## YAP1 – Transcriptional coactivator YAP1 in Gallus gallus

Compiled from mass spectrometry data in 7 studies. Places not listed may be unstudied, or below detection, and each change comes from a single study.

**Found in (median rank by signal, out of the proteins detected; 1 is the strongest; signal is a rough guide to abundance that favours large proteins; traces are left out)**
* chondrogenic micromass culture  rank 1300 of 5900 (1 study)
* midbrain  rank 1600 of 5800 (1 study)
* embryonic fibroblasts  rank 1100 of 2300 (1 study)
* bursa of Fabricius (Gallus gallus with Reticuloendotheliosis virus)  rank 2200 of 5600 (1 study)
* brain  rank 4200 of 6300 (1 study)

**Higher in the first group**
* day 6 vs day 1 of chondrogenic culture, in chondrogenic micromass cultures from chicken embryonic limb bud chondroprogenitor cells: 1.5-fold (n=3)

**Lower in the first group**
* day 15 vs day 1 of chondrogenic culture, in chondrogenic micromass cultures from chicken embryonic limb bud chondroprogenitor cells: quantified only in Day 1 (n=3)

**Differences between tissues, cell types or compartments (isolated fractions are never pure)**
* migrasomes (collagen) vs cell body, in Gallus gallus embryo cells: 1.6-fold lower (n=3)
* migrasomes (trypsin) vs cell body, in Gallus gallus embryo cells: 1.8-fold lower (n=2)

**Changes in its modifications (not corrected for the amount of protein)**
* S126 phosphorylation (A0A1D5PM63): 4 h incubation at 37.8 °C vs diapause, in chicken embryos (blastoderm): 1.9-fold lower (n=3)
* S126+T140 phosphorylation (A0A1D5PM63): 4 h incubation at 37.8 °C vs diapause, in chicken embryos (blastoderm): 1.7-fold lower (n=3)
* S162 phosphorylation (A0A1D5PM63): diapause (cold storage at 16 °C for about a week) vs fresh, in chicken embryos (blastoderm): 1.3-fold higher (n=3)
* S162 phosphorylation (A0A1D5PM63): 4 h incubation at 37.8 °C vs diapause, in chicken embryos (blastoderm): 2.6-fold lower (n=3)
* S363 phosphorylation (A0A1D5PM63): diapause (cold storage at 16 °C for about a week) vs fresh, in chicken embryos (blastoderm): 1.4-fold higher (n=3)
* S363 phosphorylation (A0A1D5PM63): 4 h incubation at 37.8 °C vs diapause, in chicken embryos (blastoderm): 1.9-fold lower (n=3)
* S377 phosphorylation (A0A1D5PM63): diapause (cold storage at 16 °C for about a week) vs fresh, in chicken embryos (blastoderm): 2.2-fold higher (n=3)
* S377 phosphorylation (A0A1D5PM63): 4 h incubation at 37.8 °C vs diapause, in chicken embryos (blastoderm): 2.7-fold lower (n=3)
* S396 phosphorylation (A0A1D5PM63): 4 h incubation at 37.8 °C vs diapause, in chicken embryos (blastoderm): 1.4-fold lower (n=3)
* S60 phosphorylation (A0A1D5PM63): 4 h incubation at 37.8 °C vs diapause, in chicken embryos (blastoderm): 2-fold lower (n=3)
* T118 phosphorylation (A0A1D5PM63): 4 h incubation at 37.8 °C vs diapause, in chicken embryos (blastoderm): 1.5-fold lower (n=3)